## METTL26 – Methyltransferase-like 26 in Bos taurus

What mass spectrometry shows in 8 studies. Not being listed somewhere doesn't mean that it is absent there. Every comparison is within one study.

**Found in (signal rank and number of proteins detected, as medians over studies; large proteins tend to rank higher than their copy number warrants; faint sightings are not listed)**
- oocytes; rank 470 of 840 (1 study)
- kidney; rank 1600 of 5200 (1 study)
- submandibular gland; rank 1300 of 3100 (1 study)
- sperm; rank 1200 of 2500 (1 study)
- rumen epithelium; rank 1400 of 3000 (1 study)
- anterior pituitary; rank 2200 of 3800 (1 study)
- testis; rank 2500 of 4400 (1 study)
- arcuate nucleus; rank 2400 of 4300 (1 study)